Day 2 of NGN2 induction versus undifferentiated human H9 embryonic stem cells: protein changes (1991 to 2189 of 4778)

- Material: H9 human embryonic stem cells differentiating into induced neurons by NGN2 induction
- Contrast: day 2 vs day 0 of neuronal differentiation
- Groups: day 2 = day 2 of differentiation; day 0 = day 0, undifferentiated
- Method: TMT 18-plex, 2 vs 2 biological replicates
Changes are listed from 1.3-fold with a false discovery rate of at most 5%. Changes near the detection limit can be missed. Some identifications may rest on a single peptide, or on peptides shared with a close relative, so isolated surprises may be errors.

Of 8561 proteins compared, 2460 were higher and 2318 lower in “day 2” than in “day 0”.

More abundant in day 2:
- LOXL2 Lysyl oxidase homolog 2 [Q9Y4K0]	1.9-fold, 2/2 agree, q=7e-06
- MAPKBP1 Mitogen-activated protein kinase-binding protein 1 [O60336]	1.9-fold, 2/2 agree, q=4e-05
- POMGNT1 Protein O-linked-mannose beta-1,2-N-acetylglucosaminyltransferase 1 [Q8WZA1]	1.9-fold, 2/2 agree, q=9e-05
- AP2A2 AP-2 complex subunit alpha-2 [O94973]	1.9-fold, 2/2 agree, q=2e-06
- MAPK8IP3 C-Jun-amino-terminal kinase-interacting protein 3 [Q9UPT6]	1.9-fold, 2/2 agree, q=0.0002
- ADCK5 Uncharacterized aarF domain-containing protein kinase 5 [Q3MIX3]	1.9-fold, 2/2 agree, q=4e-05
- NEMP2 Nuclear envelope integral membrane protein 2 [A6NFY4]	1.9-fold, 2/2 agree, q=0.0006
- TRIM68 E3 ubiquitin-protein ligase TRIM68 [Q6AZZ1]	1.9-fold, 2/2 agree, q=0.0003
- OPTN Optineurin [Q96CV9]	1.9-fold, 2/2 agree, q=2e-06
- CELSR2 Cadherin EGF LAG seven-pass G-type receptor 2 [Q9HCU4]	1.9-fold, 2/2 agree, q=2e-06
- PSMD9 26S proteasome non-ATPase regulatory subunit 9 [O00233]	1.9-fold, 2/2 agree, q=1e-05
- MPLKIP M-phase-specific PLK1-interacting protein [Q8TAP9]	1.9-fold, 2/2 agree, q=3e-05
- CRTC1 CREB-regulated transcription coactivator 1 [Q6UUV9]	1.9-fold, 2/2 agree, q=9e-06
- ALDH4A1 Delta-1-pyrroline-5-carboxylate dehydrogenase, mitochondrial [P30038]	1.9-fold, 2/2 agree, q=2e-06
- GRIA2 Glutamate receptor 2 [P42262]	1.9-fold, 2/2 agree, q=8e-05
- WASF1 Actin-binding protein WASF1 [Q92558]	1.9-fold, 2/2 agree, q=1e-05
- PCGF3 Polycomb group RING finger protein 3 [Q3KNV8]	1.9-fold, 2/2 agree, q=2e-05
- DDHD2 Triacylglycerol hydrolase DDHD2 [O94830]	1.9-fold, 2/2 agree, q=2e-06
- DLC1 Rho GTPase-activating protein 7 [Q96QB1]	1.9-fold, 2/2 agree, q=0.0004
- ACADS Short-chain specific acyl-CoA dehydrogenase, mitochondrial [P16219]	1.9-fold, 2/2 agree, q=6e-06
- SLC9A9 Sodium/hydrogen exchanger 9 [Q8IVB4]	1.9-fold, 2/2 agree, q=0.0009
- NPC2 NPC intracellular cholesterol transporter 2 [P61916]	1.9-fold, 2/2 agree, q=0.0001
- DPYD Dihydropyrimidine dehydrogenase [NADP(+)] [Q12882]	1.9-fold, 2/2 agree, q=7e-05
- HDLBP Vigilin [Q00341]	1.9-fold, 2/2 agree, q=5e-05
- SIMC1 SUMO-interacting motif-containing protein 1 [Q8NDZ2]	1.9-fold, 2/2 agree, q=4e-06
- UBE2Q2 Ubiquitin-conjugating enzyme E2 Q2 [Q8WVN8]	1.9-fold, 2/2 agree, q=4e-06
- MICAL3 [F-actin]-monooxygenase MICAL3 [Q7RTP6]	1.9-fold, 2/2 agree, q=2e-06
- ABHD6 Monoacylglycerol lipase ABHD6 [Q9BV23]	1.9-fold, 2/2 agree, q=1e-05
- GSTZ1 Isoform of O43708, Maleylacetoacetate isomerase [G3V4T6]	1.9-fold, 2/2 agree, q=2e-06
- ZNF658 Zinc finger protein 658 [Q5TYW1]	1.9-fold, 2/2 agree, q=0.001
- STX2 Syntaxin-2 [P32856]	1.9-fold, 2/2 agree, q=0.0003
- CACNB3 Voltage-dependent L-type calcium channel subunit beta-3 [P54284]	1.9-fold, 2/2 agree, q=0.0009
- QPRT Nicotinate-nucleotide pyrophosphorylase [carboxylating] [Q15274]	1.9-fold, 2/2 agree, q=1e-05
- AGPAT2 1-acyl-sn-glycerol-3-phosphate acyltransferase beta [O15120]	1.9-fold, 2/2 agree, q=2e-05
- PAN2 PAN2-PAN3 deadenylation complex catalytic subunit PAN2 [Q504Q3]	1.9-fold, 2/2 agree, q=3e-06
- SULF2 Extracellular sulfatase Sulf-2 [Q8IWU5]	1.9-fold, 2/2 agree, q=0.0001
- CDCP1 CUB domain-containing protein 1 [Q9H5V8]	1.9-fold, 2/2 agree, q=3e-06
- PSD PH and SEC7 domain-containing protein 1 [A5PKW4]	1.9-fold, 2/2 agree, q=0.0002
- EFR3A Protein EFR3 homolog A [Q14156]	1.9-fold, 2/2 agree, q=2e-06
- CPM Carboxypeptidase M [P14384]	1.9-fold, 2/2 agree, q=0.0005
- SSBP3 Single-stranded DNA-binding protein 3 [Q9BWW4]	1.9-fold, 2/2 agree, q=0.001
- DGKD Diacylglycerol kinase delta [Q16760]	1.9-fold, 2/2 agree, q=1e-05
- USP47 Ubiquitin carboxyl-terminal hydrolase 47 [Q96K76]	1.9-fold, 2/2 agree, q=2e-06
- GDI1 Rab GDP dissociation inhibitor alpha [P31150]	1.9-fold, 2/2 agree, q=3e-06
- ELMO1 Engulfment and cell motility protein 1 [Q92556]	1.9-fold, 2/2 agree, q=6e-05
- CLEC16A Protein CLEC16A [Q2KHT3]	1.9-fold, 2/2 agree, q=8e-06
- FAM91A1 Protein FAM91A1 [Q658Y4]	1.9-fold, 2/2 agree, q=2e-06
- TMEM65 Transmembrane protein 65 [Q6PI78]	1.9-fold, 2/2 agree, q=0.0002
- GYPC Glycophorin-C [P04921]	1.9-fold, 2/2 agree, q=0.0001
- BCKDHB 2-oxoisovalerate dehydrogenase subunit beta, mitochondrial [P21953]	1.9-fold, 2/2 agree, q=6e-05
- DCXR L-xylulose reductase [Q7Z4W1]	1.9-fold, 2/2 agree, q=3e-06
- FMR1 Fragile X messenger ribonucleoprotein 1 [Q06787]	1.9-fold, 2/2 agree, q=6e-06
- TACC2 Transforming acidic coiled-coil-containing protein 2 [O95359]	1.9-fold, 2/2 agree, q=1e-05
- ANXA5 Annexin A5 [P08758]	1.9-fold, 2/2 agree, q=6e-06
- PTS 6-pyruvoyl tetrahydrobiopterin synthase [Q03393]	1.9-fold, 2/2 agree, q=2e-05
- DENND3 DENN domain-containing protein 3 [A2RUS2]	1.9-fold, 2/2 agree, q=8e-05
- ATP2B4 Plasma membrane calcium-transporting ATPase 4 [P23634]	1.9-fold, 2/2 agree, q=5e-06
- PPP1R3D Protein phosphatase 1 regulatory subunit 3D [O95685]	1.9-fold, 2/2 agree, q=4e-06
- SLC6A17 Sodium-dependent neutral amino acid transporter SLC6A17 [Q9H1V8]	1.9-fold, 2/2 agree, q=9e-05
- ZFTA Zinc finger translocation-associated protein [C9JLR9]	1.9-fold, 2/2 agree, q=2e-05
- SLC26A2 Sulfate transporter [P50443]	1.9-fold, 2/2 agree, q=1e-05
- CCDC117 Coiled-coil domain-containing protein 117 [Q8IWD4]	1.9-fold, 2/2 agree, q=0.0001
- SCAMP5 Secretory carrier-associated membrane protein 5 [Q8TAC9]	1.9-fold, 2/2 agree, q=0.0002
- HLCS Biotin--protein ligase [P50747]	1.9-fold, 2/2 agree, q=4e-06
- WDR72 WD repeat-containing protein 72 [Q3MJ13]	1.9-fold, 2/2 agree, q=0.0003
- HAGH Hydroxyacylglutathione hydrolase, mitochondrial [Q16775]	1.9-fold, 2/2 agree, q=6e-06
- LRRC57 Leucine-rich repeat-containing protein 57 [Q8N9N7]	1.9-fold, 2/2 agree, q=3e-06
- OSBPL3 Oxysterol-binding protein-related protein 3 [Q9H4L5]	1.9-fold, 2/2 agree, q=2e-06
- ABHD10 Palmitoyl-protein thioesterase ABHD10, mitochondrial [Q9NUJ1]	1.9-fold, 2/2 agree, q=2e-06
- RAD23A UV excision repair protein RAD23 homolog A [P54725]	1.9-fold, 2/2 agree, q=7e-05
- AKR7A2 Aflatoxin B1 aldehyde reductase member 2 [O43488]	1.9-fold, 2/2 agree, q=4e-06
- NAPB Beta-soluble NSF attachment protein [Q9H115]	1.9-fold, 2/2 agree, q=8e-06
- FYN Tyrosine-protein kinase Fyn [P06241]	1.9-fold, 2/2 agree, q=8e-05
- CORO1A Coronin-1A [P31146]	1.9-fold, 2/2 agree, q=2e-06
- GLS Glutaminase kidney isoform, mitochondrial [O94925]	1.9-fold, 2/2 agree, q=4e-06
- NRIP1 Nuclear receptor-interacting protein 1 [P48552]	1.9-fold, 2/2 agree, q=0.0002
- MTF2 Metal-response element-binding transcription factor 2 [Q9Y483]	1.9-fold, 2/2 agree, q=7e-05
- CCDC50 Coiled-coil domain-containing protein 50 [Q8IVM0]	1.9-fold, 2/2 agree, q=6e-05
- TRIM26 Tripartite motif-containing protein 26 [Q12899]	1.9-fold, 2/2 agree, q=2e-06
- SNAP29 Synaptosomal-associated protein 29 [O95721]	1.9-fold, 2/2 agree, q=2e-06
- CORO1B Coronin-1B [Q9BR76]	1.9-fold, 2/2 agree, q=1e-05
- ARHGAP44 Rho GTPase-activating protein 44 [Q17R89]	1.9-fold, 2/2 agree, q=3e-05
- SMAP2 Stromal membrane-associated protein 2 [Q8WU79]	1.9-fold, 2/2 agree, q=3e-05
- ARRB2 Beta-arrestin-2 [P32121]	1.9-fold, 2/2 agree, q=2e-06
- SCML2 Sex comb on midleg-like protein 2 [Q9UQR0]	1.9-fold, 2/2 agree, q=2e-06
- TMEM205 Transmembrane protein 205 [Q6UW68]	1.9-fold, 2/2 agree, q=2e-06
- R3HDM2 R3H domain-containing protein 2 [Q9Y2K5]	1.9-fold, 2/2 agree, q=3e-05
- PREX1 Phosphatidylinositol 3,4,5-trisphosphate-dependent Rac exchanger 1 protein [Q8TCU6]	1.9-fold, 2/2 agree, q=4e-06
- SCAPER S phase cyclin A-associated protein in the endoplasmic reticulum [Q9BY12]	1.9-fold, 2/2 agree, q=1e-05
- APLF Aprataxin and PNK-like factor [Q8IW19]	1.9-fold, 2/2 agree, q=0.0007
- ERCC6 DNA excision repair protein ERCC-6 [Q03468]	1.9-fold, 2/2 agree, q=3e-06
- ASAH1 Acid ceramidase [Q13510]	1.9-fold, 2/2 agree, q=4e-06
- OBSCN Obscurin [Q5VST9]	1.9-fold, 2/2 agree, q=0.001
- RWDD1 RWD domain-containing protein 1 [Q9H446]	1.9-fold, 2/2 agree, q=3e-06
- ANKH Mineralization regulator ANKH [Q9HCJ1]	1.9-fold, 2/2 agree, q=0.0002
- VIL1 Villin-1 [P09327]	1.9-fold, 2/2 agree, q=8e-05
- RPUSD1 RNA pseudouridylate synthase domain-containing protein 1 [Q9UJJ7]	1.9-fold, 2/2 agree, q=0.0009
- TMCC1 Transmembrane and coiled-coil domains protein 1 [O94876]	1.9-fold, 2/2 agree, q=8e-05
- EFCAB2 Dynein regulatory complex protein 8 [Q5VUJ9]	1.9-fold, 2/2 agree, q=0.005
- ATP7A Copper-transporting ATPase 1 [Q04656]	1.9-fold, 2/2 agree, q=1e-05

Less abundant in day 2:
- ZFP2 Zinc finger protein ZFP2 [Q6ZN57]	1.7-fold, 2/2 agree, q=0.001
- HMGA1 High mobility group protein HMG-I/HMG-Y [P17096]	1.7-fold, 2/2 agree, q=7e-06
- PRP4K Serine/threonine-protein kinase PRP4 homolog [Q13523]	1.7-fold, 2/2 agree, q=4e-06
- MPHOSPH8 M-phase phosphoprotein 8 [Q99549]	1.7-fold, 2/2 agree, q=7e-06
- UGCG Ceramide glucosyltransferase [Q16739]	1.7-fold, 2/2 agree, q=8e-06
- TRMT112 Multifunctional methyltransferase subunit TRM112-like protein [Q9UI30]	1.7-fold, 2/2 agree, q=2e-05
- DNAJA3 DnaJ homolog subfamily A member 3, mitochondrial [Q96EY1]	1.7-fold, 2/2 agree, q=5e-06
- NPM1 Nucleophosmin [P06748]	1.7-fold, 2/2 agree, q=5e-06
- ATP5MG ATP synthase F(0) complex subunit g, mitochondrial [O75964]	1.7-fold, 2/2 agree, q=2e-05
- HSPB1 Heat shock protein beta-1 [P04792]	1.7-fold, 2/2 agree, q=5e-06
- PEX5L PEX5-related protein [Q8IYB4]	1.7-fold, 2/2 agree, q=6e-05
- ALDH1A1 Aldehyde dehydrogenase 1A1 [P00352]	1.7-fold, 2/2 agree, q=0.002
- TAF9 Transcription initiation factor TFIID subunit 9 [Q16594]	1.7-fold, 2/2 agree, q=5e-06
- KRAS GTPase KRas [P01116]	1.7-fold, 2/2 agree, q=2e-05
- PHACTR1 Phosphatase and actin regulator 1 [Q9C0D0]	1.7-fold, 2/2 agree, q=0.05
- PUF60 Poly(U)-binding-splicing factor PUF60 [Q9UHX1]	1.7-fold, 2/2 agree, q=3e-05
- SKA3 Spindle and kinetochore-associated protein 3 [Q8IX90]	1.7-fold, 2/2 agree, q=5e-06
- IGSF21 Immunoglobulin superfamily member 21 [Q96ID5]	1.7-fold, 2/2 agree, q=0.0005
- FAM131B Protein FAM131B [Q86XD5]	1.7-fold, 2/2 agree, q=5e-06
- EIF3M Eukaryotic translation initiation factor 3 subunit M [Q7L2H7]	1.7-fold, 2/2 agree, q=6e-06
- TUT1 Speckle targeted PIP5K1A-regulated poly(A) polymerase [Q9H6E5]	1.7-fold, 2/2 agree, q=2e-05
- AP1M2 AP-1 complex subunit mu-2 [Q9Y6Q5]	1.7-fold, 2/2 agree, q=5e-06
- BAHD1 Bromo adjacent homology domain-containing 1 protein [Q8TBE0]	1.7-fold, 2/2 agree, q=0.0001
- BEND3 BEN domain-containing protein 3 [Q5T5X7]	1.7-fold, 2/2 agree, q=5e-06
- RAB13 Ras-related protein Rab-13 [P51153]	1.7-fold, 2/2 agree, q=1e-05
- CEP95 Centrosomal protein of 95 kDa [Q96GE4]	1.7-fold, 2/2 agree, q=0.0002
- KANK1 KN motif and ankyrin repeat domain-containing protein 1 [Q14678]	1.7-fold, 2/2 agree, q=5e-06
- HMGA2 High mobility group protein HMGI-C [P52926]	1.7-fold, 2/2 agree, q=0.0001
- RPL6 Large ribosomal subunit protein eL6 [Q02878]	1.7-fold, 2/2 agree, q=1e-05
- NVL Nuclear valosin-containing protein-like [O15381]	1.7-fold, 2/2 agree, q=5e-06
- CUL4A Cullin-4A [Q13619]	1.7-fold, 2/2 agree, q=5e-06
- NUDT4B Diphosphoinositol polyphosphate phosphohydrolase NUDT4B [A0A024RBG1]	1.7-fold, 2/2 agree, q=0.0007
- NOP14 Nucleolar protein 14 [P78316]	1.7-fold, 2/2 agree, q=7e-06
- ATP11C Phospholipid-transporting ATPase IG [Q8NB49]	1.7-fold, 2/2 agree, q=5e-06
- SNIP1 Smad nuclear-interacting protein 1 [Q8TAD8]	1.7-fold, 2/2 agree, q=0.0008
- CSNK1D Casein kinase I isoform delta [P48730]	1.7-fold, 2/2 agree, q=0.001
- PHF3 PHD finger protein 3 [Q92576]	1.7-fold, 2/2 agree, q=5e-06
- TAF6 Transcription initiation factor TFIID subunit 6 [P49848]	1.7-fold, 2/2 agree, q=5e-06
- GPATCH1 G patch domain-containing protein 1 [Q9BRR8]	1.7-fold, 2/2 agree, q=0.0002
- CECR2 Chromatin remodeling regulator CECR2 [Q9BXF3]	1.7-fold, 2/2 agree, q=2e-05
- KANSL1 KAT8 regulatory NSL complex subunit 1 [Q7Z3B3]	1.7-fold, 2/2 agree, q=0.0001
- PASK PAS domain-containing serine/threonine-protein kinase [Q96RG2]	1.7-fold, 2/2 agree, q=5e-06
- WDR83 WD repeat domain-containing protein 83 [Q9BRX9]	1.7-fold, 2/2 agree, q=0.0001
- TASOR2 Protein TASOR 2 [Q5VWN6]	1.7-fold, 2/2 agree, q=5e-06
- BRD7 Bromodomain-containing protein 7 [Q9NPI1]	1.7-fold, 2/2 agree, q=5e-06
- ZNF106 Zinc finger protein 106 [Q9H2Y7]	1.7-fold, 2/2 agree, q=1e-05
- ZFYVE21 Zinc finger FYVE domain-containing protein 21 [Q9BQ24]	1.7-fold, 2/2 agree, q=1e-05
- PTBP3 Polypyrimidine tract-binding protein 3 [O95758]	1.7-fold, 2/2 agree, q=5e-06
- PNP Purine nucleoside phosphorylase [P00491]	1.7-fold, 2/2 agree, q=5e-06
- USP42 Ubiquitin carboxyl-terminal hydrolase 42 [Q9H9J4]	1.7-fold, 2/2 agree, q=8e-06
- L1CAM Neural cell adhesion molecule L1 [P32004]	1.7-fold, 2/2 agree, q=6e-05
- BCAR1 Breast cancer anti-estrogen resistance protein 1 [P56945]	1.7-fold, 2/2 agree, q=5e-06
- EPHB4 Ephrin type-B receptor 4 [P54760]	1.7-fold, 2/2 agree, q=5e-05
- ATF7IP Activating transcription factor 7-interacting protein 1 [Q6VMQ6]	1.7-fold, 2/2 agree, q=5e-06
- ICE2 Little elongation complex subunit 2 [Q659A1]	1.7-fold, 2/2 agree, q=5e-06
- TRIM11 E3 ubiquitin-protein ligase TRIM11 [Q96F44]	1.7-fold, 2/2 agree, q=0.0002
- LGALS3BP Galectin-3-binding protein [Q08380]	1.7-fold, 2/2 agree, q=0.0003
- BRD9 Bromodomain-containing protein 9 [Q9H8M2]	1.7-fold, 2/2 agree, q=0.0001
- GEMIN6 Gem-associated protein 6 [Q8WXD5]	1.7-fold, 2/2 agree, q=0.0005
- SLC4A8 Electroneutral sodium bicarbonate exchanger 1 [Q2Y0W8]	1.7-fold, 2/2 agree, q=2e-05
- AFF4 AF4/FMR2 family member 4 [Q9UHB7]	1.7-fold, 2/2 agree, q=4e-05
- LSM14B Protein LSM14 homolog B [Q9BX40]	1.7-fold, 2/2 agree, q=5e-06
- KCTD3 BTB/POZ domain-containing protein KCTD3 [Q9Y597]	1.7-fold, 2/2 agree, q=0.002
- GPBP1 Vasculin [Q86WP2]	1.7-fold, 2/2 agree, q=5e-06
- FBXO30 F-box only protein 30 [Q8TB52]	1.7-fold, 2/2 agree, q=5e-06
- SPEN Msx2-interacting protein [Q96T58]	1.7-fold, 2/2 agree, q=5e-06
- TRIM71 E3 ubiquitin-protein ligase TRIM71 [Q2Q1W2]	1.7-fold, 2/2 agree, q=5e-06
- PPFIBP2 Liprin-beta-2 [Q8ND30]	1.7-fold, 2/2 agree, q=5e-06
- NBEAL2 Neurobeachin-like protein 2 [Q6ZNJ1]	1.7-fold, 2/2 agree, q=2e-05
- FKBP4 Peptidyl-prolyl cis-trans isomerase FKBP4 [Q02790]	1.7-fold, 2/2 agree, q=5e-06
- DENND11 DENN domain-containing protein 11 [A4D1U4]	1.7-fold, 2/2 agree, q=6e-05
- YTHDC1 YTH domain-containing protein 1 [Q96MU7]	1.7-fold, 2/2 agree, q=6e-05
- MTO1 5-taurinomethyluridine-[tRNA] synthase subunit MTO1, mitochondrial [Q9Y2Z2]	1.7-fold, 2/2 agree, q=2e-05
- KIN DNA/RNA-binding protein KIN17 [O60870]	1.7-fold, 2/2 agree, q=5e-06
- ETS1 Protein C-ets-1 [P14921]	1.7-fold, 2/2 agree, q=0.0006
- PIBF1 Progesterone-induced-blocking factor 1 [Q8WXW3]	1.7-fold, 2/2 agree, q=3e-05
- SETD6 N-lysine methyltransferase SETD6 [Q8TBK2]	1.7-fold, 2/2 agree, q=8e-06
- WDR3 WD repeat-containing protein 3 [Q9UNX4]	1.7-fold, 2/2 agree, q=5e-06
- CCDC86 Coiled-coil domain-containing protein 86 [Q9H6F5]	1.7-fold, 2/2 agree, q=2e-05
- COX20 Cytochrome c oxidase assembly protein COX20, mitochondrial [Q5RI15]	1.7-fold, 2/2 agree, q=2e-05
- RSF1 Remodeling and spacing factor 1 [Q96T23]	1.7-fold, 2/2 agree, q=3e-05
- CHMP2B Charged multivesicular body protein 2b [Q9UQN3]	1.7-fold, 2/2 agree, q=6e-05
- PLEKHH3 Pleckstrin homology domain-containing family H member 3 [Q7Z736]	1.7-fold, 2/2 agree, q=0.0006
- ORC2 Origin recognition complex subunit 2 [Q13416]	1.7-fold, 2/2 agree, q=6e-06
- TDP1 Tyrosyl-DNA phosphodiesterase 1 [Q9NUW8]	1.7-fold, 2/2 agree, q=6e-06
- IDH1 Isocitrate dehydrogenase [NADP] cytoplasmic [O75874]	1.7-fold, 2/2 agree, q=6e-06
- RBMX RNA-binding motif protein, X chromosome [P38159]	1.7-fold, 2/2 agree, q=7e-06
- ATAD3A ATPase family AAA domain-containing protein 3A [Q9NVI7]	1.7-fold, 2/2 agree, q=1e-05
- SLC29A1 Equilibrative nucleoside transporter 1 [Q99808]	1.7-fold, 2/2 agree, q=2e-05
- DUSP11 RNA/RNP complex-1-interacting phosphatase [O75319]	1.7-fold, 2/2 agree, q=5e-05
- NCBP2AS2 Protein NCBP2AS2 [Q69YL0]	1.7-fold, 2/2 agree, q=0.003
- CEP57 Centrosomal protein of 57 kDa [Q86XR8]	1.7-fold, 2/2 agree, q=2e-05
- CKAP5 Cytoskeleton-associated protein 5 [Q14008]	1.7-fold, 2/2 agree, q=8e-06
- PACSIN1 Protein kinase C and casein kinase substrate in neurons protein 1 [Q9BY11]	1.7-fold, 2/2 agree, q=4e-05
- SRRD SRR1-like protein [Q9UH36]	1.7-fold, 2/2 agree, q=0.0002
- CELSR3 Cadherin EGF LAG seven-pass G-type receptor 3 [Q9NYQ7]	1.7-fold, 2/2 agree, q=0.002
- DAB1 Disabled homolog 1 [O75553]	1.7-fold, 2/2 agree, q=0.0001
- NKRF NF-kappa-B-repressing factor [O15226]	1.7-fold, 2/2 agree, q=0.0001
- CASP3 Caspase-3 [P42574]	1.7-fold, 2/2 agree, q=1e-05